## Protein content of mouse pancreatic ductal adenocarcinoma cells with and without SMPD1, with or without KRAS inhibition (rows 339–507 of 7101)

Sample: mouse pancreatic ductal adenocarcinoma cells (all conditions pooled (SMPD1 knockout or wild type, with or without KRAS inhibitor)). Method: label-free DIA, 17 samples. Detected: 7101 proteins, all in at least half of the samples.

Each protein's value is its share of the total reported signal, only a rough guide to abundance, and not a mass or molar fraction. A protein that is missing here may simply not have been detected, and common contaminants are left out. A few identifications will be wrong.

| rank | gene | protein id | name | abundance (%) |
| --- | --- | --- | --- | --- |
| 339 | Hnrnpc | Q9Z204 | Heterogeneous nuclear ribonucleoproteins C1/C2 | 0.045 |
| 340 | Ppa1 | Q9D819 | Inorganic pyrophosphatase | 0.045 |
| 341 | Cyb5r3 | Q9DCN2 | NADH-cytochrome b5 reductase 3 | 0.045 |
| 342 | Rab14 | Q91V41 | Ras-related protein Rab-14 | 0.044 |
| 343 | Rpl28 | P41105 | Large ribosomal subunit protein eL28 | 0.044 |
| 344 | Pcbd1 | P61458 | Pterin-4-alpha-carbinolamine dehydratase | 0.044 |
| 345 | Dpy30 | Q99LT0 | Protein dpy-30 homolog | 0.044 |
| 346 | Cct3 | P80318 | T-complex protein 1 subunit gamma | 0.044 |
| 347 | Pdap1 | Q3UHX2 | 28 kDa heat- and acid-stable phosphoprotein | 0.044 |
| 348 | H1-1 | P43275 | Histone H1.1 | 0.044 |
| 349 | Psat1 | Q99K85 | Phosphoserine aminotransferase | 0.044 |
| 350 | Ddx39b | Q9Z1N5 | Spliceosome RNA helicase Ddx39b | 0.044 |
| 351 | Rpl36 | P47964 | Large ribosomal subunit protein eL36 | 0.044 |
| 352 | Sfpq | A0A991ENV6 | Isoform of Q8VIJ6, Splicing factor proline/glutamine rich (polypyrimidine tract binding protein associated) | 0.044 |
| 353 | Skp1 | Q9WTX5 | S-phase kinase-associated protein 1 | 0.043 |
| 354 | Rps15 | P62843 | Small ribosomal subunit protein uS19 | 0.043 |
| 355 | Ptms | Q9D0J8 | Parathymosin | 0.043 |
| 356 | Sri | Q6P069 | Sorcin | 0.043 |
| 357 | Hnrnpr | Q8VHM5 | Heterogeneous nuclear ribonucleoprotein R | 0.043 |
| 358 | Msn | P26041 | Moesin | 0.043 |
| 359 | Elob | P62869 | Elongin-B | 0.042 |
| 360 | Hmgb3 | O54879 | High mobility group protein B3 | 0.042 |
| 361 | Prdx5 | P99029 | Peroxiredoxin-5, mitochondrial | 0.042 |
| 362 | Vsig1 | A0A0B4J1E9 | Isoform of Q9D2J4, V-set and immunoglobulin domain-containing protein 1 | 0.042 |
| 363 | Pdia4 | P08003 | Protein disulfide-isomerase A4 | 0.042 |
| 364 | Ahcy | P50247 | Adenosylhomocysteinase | 0.042 |
| 365 | Myof | Q69ZN7 | Myoferlin | 0.042 |
| 366 | Cct7 | P80313 | T-complex protein 1 subunit eta | 0.042 |
| 367 | Cd2ap | Q9JLQ0 | CD2-associated protein | 0.042 |
| 368 | Ndufab1 | Q9CR21 | Acyl carrier protein, mitochondrial | 0.042 |
| 369 | Atp5me | Q06185 | ATP synthase F(0) complex subunit e, mitochondrial | 0.042 |
| 370 | Capza2 | P47754 | F-actin-capping protein subunit alpha-2 | 0.042 |
| 371 | Hnrnpdl | D3YTQ3 | Isoform of Q9Z130, Heterogeneous nuclear ribonucleoprotein D-like | 0.042 |
| 372 | Sarnp | Q9D1J3 | SAP domain-containing ribonucleoprotein | 0.042 |
| 373 | Rac1 | Q3TLP8 | Isoform of P63001, Rac family small GTPase 1 | 0.041 |
| 374 | Pgd | Q9DCD0 | 6-phosphogluconate dehydrogenase, decarboxylating | 0.041 |
| 375 | Cnbp | P53996 | CCHC-type zinc finger nucleic acid binding protein | 0.041 |
| 376 | Eif1 | P48024 | Eukaryotic translation initiation factor 1 | 0.041 |
| 377 | Rpl21 | O09167 | Large ribosomal subunit protein eL21 | 0.041 |
| 378 | Anp32b | Q9EST5 | Acidic leucine-rich nuclear phosphoprotein 32 family member B | 0.041 |
| 379 | Kpnb1 | P70168 | Importin subunit beta-1 | 0.04 |
| 380 | Cox7a2 | P48771 | Cytochrome c oxidase subunit 7A2, mitochondrial | 0.04 |
| 381 | Adh5 | P28474 | Alcohol dehydrogenase class-3 | 0.04 |
| 382 | Marcks | P26645 | Myristoylated alanine-rich C-kinase substrate | 0.04 |
| 383 | Trim28 | Q62318 | Transcription intermediary factor 1-beta | 0.04 |
| 384 | Pgrmc1 | O55022 | Membrane-associated progesterone receptor component 1 | 0.039 |
| 385 | Gsn | P13020 | Gelsolin | 0.039 |
| 386 | Cct4 | P80315 | T-complex protein 1 subunit delta | 0.039 |
| 387 | Pdlim1 | O70400 | PDZ and LIM domain protein 1 | 0.039 |
| 388 | Fkbp4 | P30416 | Peptidyl-prolyl cis-trans isomerase FKBP4 | 0.039 |
| 389 | Tcp1 | P11983 | T-complex protein 1 subunit alpha | 0.039 |
| 390 | Arpp19 | P56212 | cAMP-regulated phosphoprotein 19 | 0.039 |
| 391 | Rps29 | P62274 | Small ribosomal subunit protein uS14 | 0.039 |
| 392 | Arf1 | P84078 | ADP-ribosylation factor 1 | 0.039 |
| 393 | Cct2 | P80314 | T-complex protein 1 subunit beta | 0.039 |
| 394 | Rpl30 | P62889 | Large ribosomal subunit protein eL30 | 0.039 |
| 395 | Pttg1ip | Q8R143 | Pituitary tumor-transforming gene 1 protein-interacting protein | 0.038 |
| 396 | Rps26 | P62855 | Small ribosomal subunit protein eS26 | 0.038 |
| 397 | Hpcal1 | P62748 | Hippocalcin-like protein 1 | 0.038 |
| 398 | Cd151 | O35566 | CD151 antigen | 0.038 |
| 399 | Eif4h | Q9WUK2 | Eukaryotic translation initiation factor 4H | 0.038 |
| 400 | Hspa4 | Q3U2G2 | Isoform of Q61316, Heat shock 70 kDa protein 4 | 0.038 |
| 401 | Gsta1 | P13745 | Glutathione S-transferase A1 | 0.038 |
| 402 | Ctsa | P16675 | Lysosomal protective protein | 0.038 |
| 403 | Pabpc1 | P29341 | Polyadenylate-binding protein 1 | 0.038 |
| 404 | Uqcrb | Q9D855 | Cytochrome b-c1 complex subunit 7 | 0.037 |
| 405 | Psma7 | Q9Z2U0 | Proteasome subunit alpha type-7 | 0.037 |
| 406 | Sptbn1 | Q62261 | Spectrin beta chain, non-erythrocytic 1 | 0.037 |
| 407 | Actr3 | Q99JY9 | Actin-related protein 3 | 0.037 |
| 408 | Myo1c | Q9WTI7 | Unconventional myosin-Ic | 0.037 |
| 409 | Rpl5 | P47962 | Large ribosomal subunit protein uL18 | 0.037 |
| 410 | Cct5 | P80316 | T-complex protein 1 subunit epsilon | 0.037 |
| 411 | Cldn18 | P56857 | Claudin-18 | 0.037 |
| 412 | Vapb | Q9QY76 | Vesicle-associated membrane protein-associated protein B | 0.037 |
| 413 | 2200002D01Rik | Q9D809 | RIKEN cDNA 2200002D01 gene | 0.037 |
| 414 | Rnh1 | Q91VI7 | Ribonuclease inhibitor | 0.036 |
| 415 | Lmnb1 | P14733 | Lamin-B1 | 0.036 |
| 416 | Gng5 | Q80SZ7 | Guanine nucleotide-binding protein G(I)/G(S)/G(O) subunit gamma-5 | 0.036 |
| 417 | Cox6c | Q9CPQ1 | Cytochrome c oxidase subunit 6C | 0.036 |
| 418 | Ywhab | Q9CQV8 | 14-3-3 protein beta/alpha | 0.036 |
| 419 | Ybx3 | Q9JKB3 | Y-box-binding protein 3 | 0.036 |
| 420 | Rpl34 | Q9D1R9 | Large ribosomal subunit protein eL34 | 0.036 |
| 421 | Fkbp3 | Q62446 | Peptidyl-prolyl cis-trans isomerase FKBP3 | 0.036 |
| 422 | Naxe | Q8K4Z3 | NAD(P)H-hydrate epimerase | 0.036 |
| 423 | Mtpn | P62774 | Myotrophin | 0.036 |
| 424 | Rad50 | P70388 | DNA repair protein RAD50 | 0.035 |
| 425 | Ube2d2 | P62838 | Ubiquitin-conjugating enzyme E2 D2 | 0.035 |
| 426 | Tsc22d1 | D3Z0V7 | Isoform of P62500, TSC22 domain family, member 1 | 0.035 |
| 427 | Cttn | Q60598 | Src substrate cortactin | 0.035 |
| 428 | Cd44 | P15379 | CD44 antigen | 0.035 |
| 429 | Cdv3 | Q4VAA2 | Protein CDV3 | 0.034 |
| 430 | Psma1 | Q9R1P4 | Proteasome subunit alpha type-1 | 0.034 |
| 431 | Hmgn5 | Q9JL35 | High mobility group nucleosome-binding domain-containing protein 5 | 0.034 |
| 432 | Ctnnd1 | P30999 | Catenin delta-1 | 0.034 |
| 433 | Gprc5a | G5E8C3 | Isoform of Q8BHL4, G protein-coupled receptor, family C, group 5, member A | 0.034 |
| 434 | Rpl29 | P47915 | Large ribosomal subunit protein eL29 | 0.033 |
| 435 | Rida | P52760 | 2-iminobutanoate/2-iminopropanoate deaminase | 0.033 |
| 436 | Gstp1 | P19157 | Glutathione S-transferase P 1 | 0.033 |
| 437 | Wdr1 | O88342 | WD repeat-containing protein 1 | 0.033 |
| 438 | Gdi2 | Q61598 | Rab GDP dissociation inhibitor beta | 0.033 |
| 439 | Plec | Q9QXS1 | Plectin | 0.033 |
| 440 | Aco2 | Q99KI0 | Aconitate hydratase, mitochondrial | 0.033 |
| 441 | Psma6 | Q9QUM9 | Proteasome subunit alpha type-6 | 0.033 |
| 442 | Chchd2 | Q9D1L0 | Coiled-coil-helix-coiled-coil-helix domain-containing protein 2 | 0.033 |
| 443 | Actl6a | Q9Z2N8 | Actin-like protein 6A | 0.033 |
| 444 | Ptbp1 | P17225 | Polypyrimidine tract-binding protein 1 | 0.032 |
| 445 | Rps23 | P62267 | Small ribosomal subunit protein uS12 | 0.032 |
| 446 | Manf | Q9CXI5 | Mesencephalic astrocyte-derived neurotrophic factor | 0.032 |
| 447 | Ctnna1 | P26231 | Catenin alpha-1 | 0.032 |
| 448 | Lgals2 | Q9CQW5 | Galectin-2 | 0.032 |
| 449 | U2af1 | Q9D883 | Splicing factor U2AF 35 kDa subunit | 0.032 |
| 450 | Cct6a | P80317 | T-complex protein 1 subunit zeta | 0.032 |
| 451 | Got2 | P05202 | Aspartate aminotransferase, mitochondrial | 0.032 |
| 452 | Uqcrh | P99028 | Cytochrome b-c1 complex subunit 6, mitochondrial | 0.032 |
| 453 | Cdh1 | P09803 | Cadherin-1 | 0.032 |
| 454 | Rab5c | P35278 | Ras-related protein Rab-5C | 0.032 |
| 455 | Ppid | Q9CR16 | Peptidyl-prolyl cis-trans isomerase D | 0.032 |
| 456 | Acadl | P51174 | Long-chain specific acyl-CoA dehydrogenase, mitochondrial | 0.032 |
| 457 | Dync1h1 | Q9JHU4 | Cytoplasmic dynein 1 heavy chain 1 | 0.032 |
| 458 | Rab1b | Q9D1G1 | Ras-related protein Rab-1B | 0.031 |
| 459 | Atp5mk | Q78IK2 | ATP synthase F(0) complex subunit k, mitochondrial | 0.031 |
| 460 | Ak2 | Q9WTP6 | Adenylate kinase 2, mitochondrial | 0.031 |
| 461 | Rbmx | Q9WV02 | RNA-binding motif protein, X chromosome | 0.031 |
| 462 | Pls1 | Q3V0K9 | Plastin-1 | 0.031 |
| 463 | Fth1 | P09528 | Ferritin heavy chain | 0.031 |
| 464 | Snrpb | P27048 | Small nuclear ribonucleoprotein-associated protein B | 0.031 |
| 465 | Sec61b | Q9CQS8 | Protein transport protein Sec61 subunit beta | 0.031 |
| 466 | Tmed10 | Q9D1D4 | Transmembrane emp24 domain-containing protein 10 | 0.031 |
| 467 | Eif3g | Q9Z1D1 | Eukaryotic translation initiation factor 3 subunit G | 0.031 |
| 468 | Tomm5 | B1AXP6 | Mitochondrial import receptor subunit TOM5 homolog | 0.03 |
| 469 | Psma5 | Q9Z2U1 | Proteasome subunit alpha type-5 | 0.03 |
| 470 | Gnai2 | P08752 | Guanine nucleotide-binding protein G(i) subunit alpha-2 | 0.03 |
| 471 | Jpt2 | Q6PGH2 | Jupiter microtubule associated homolog 2 | 0.03 |
| 472 | Naca | P70670 | Nascent polypeptide-associated complex subunit alpha, muscle-specific form | 0.03 |
| 473 | Snrpa1 | P57784 | U2 small nuclear ribonucleoprotein A' | 0.03 |
| 474 | Sod2 | P09671 | Superoxide dismutase [Mn], mitochondrial | 0.03 |
| 475 | Syncrip | Q7TMK9 | Heterogeneous nuclear ribonucleoprotein Q | 0.03 |
| 476 | Rpn2 | Q9DBG6 | Dolichyl-diphosphooligosaccharide--protein glycosyltransferase subunit 2 | 0.03 |
| 477 | Etfdh | Q921G7 | Electron transfer flavoprotein-ubiquinone oxidoreductase, mitochondrial | 0.03 |
| 478 | Atp1b1 | P14094 | Sodium/potassium-transporting ATPase subunit beta-1 | 0.03 |
| 479 | Psma3 | O70435 | Proteasome subunit alpha type-3 | 0.03 |
| 480 | Taldo1 | Q93092 | Transaldolase | 0.029 |
| 481 | Anp32e | P97822 | Acidic leucine-rich nuclear phosphoprotein 32 family member E | 0.029 |
| 482 | Tbca | P48428 | Tubulin-specific chaperone A | 0.029 |
| 483 | Vdac2 | Q60930 | Non-selective voltage-gated ion channel VDAC2 | 0.029 |
| 484 | Ganab | Q8BHN3 | Neutral alpha-glucosidase AB | 0.029 |
| 485 | M6pr | P24668 | Cation-dependent mannose-6-phosphate receptor | 0.029 |
| 486 | Plp2 | Q9R1Q7 | Proteolipid protein 2 | 0.029 |
| 487 | Bcap31 | Q61335 | B-cell receptor-associated protein 31 | 0.029 |
| 488 | Cd9 | P40240 | CD9 antigen | 0.029 |
| 489 | Rpl13a | P19253 | Large ribosomal subunit protein uL13 | 0.029 |
| 490 | Ctnnb1 | Q02248 | Catenin beta-1 | 0.029 |
| 491 | Rbbp7 | Q60973 | Histone-binding protein RBBP7 | 0.029 |
| 492 | Cnn3 | Q9DAW9 | Calponin-3 | 0.029 |
| 493 | Nono | Q99K48 | Non-POU domain-containing octamer-binding protein | 0.029 |
| 494 | Ppp1cb | P62141 | Serine/threonine-protein phosphatase PP1-beta catalytic subunit | 0.029 |
| 495 | Arpc4 | P59999 | Actin-related protein 2/3 complex subunit 4 | 0.029 |
| 496 | Caprin1 | Q60865 | Caprin-1 | 0.029 |
| 497 | Glud1 | P26443 | Glutamate dehydrogenase 1, mitochondrial | 0.029 |
| 498 | Hnrnpm | Q9D0E1 | Heterogeneous nuclear ribonucleoprotein M | 0.028 |
| 499 | Snrpd2 | P62317 | Small nuclear ribonucleoprotein Sm D2 | 0.028 |
| 500 | Nedd4 | P46935 | E3 ubiquitin-protein ligase NEDD4 | 0.028 |
| 501 | Eif6 | O55135 | Eukaryotic translation initiation factor 6 | 0.028 |
| 502 | Ano1 | Q8BHY3 | Anoctamin-1 | 0.028 |
| 503 | Pla2g4a | P47713 | Cytosolic phospholipase A2 | 0.028 |
| 504 | Dlst | Q9D2G2 | Dihydrolipoyllysine-residue succinyltransferase component of 2-oxoglutarate dehydrogenase complex, mitochondrial | 0.028 |
| 505 | Snrpa | Q62189 | U1 small nuclear ribonucleoprotein A | 0.028 |
| 506 | Nsfl1c | Q9CZ44 | NSFL1 cofactor p47 | 0.027 |
| 507 | Phb2 | O35129 | Prohibitin-2 | 0.027 |